**SCO6310 Cytochrome P450, Streptomyces coelicolor**

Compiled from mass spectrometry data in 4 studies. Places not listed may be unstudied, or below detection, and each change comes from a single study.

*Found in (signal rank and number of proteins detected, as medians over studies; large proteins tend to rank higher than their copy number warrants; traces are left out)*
cultured cells; no. 410 of 1900 (4 studies, 180 to 1300)

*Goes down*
strain 2H1I vs wild type [Streptomyces coelicolor colonies grown on SFM agar]: quantified only in Wild type (n=3)
strain 8H1B vs wild type [Streptomyces coelicolor colonies grown on SFM agar]: 2.7× (n=3)
strain 9H1B vs wild type [Streptomyces coelicolor colonies grown on SFM agar]: 2.3× (n=3)
atrA overexpression vs empty vector, both in scbA deletion strain, 27 h [Streptomyces coelicolor A3(2) scbA deletion strains grown on solid 79NG medium]: 1.5× (n=3)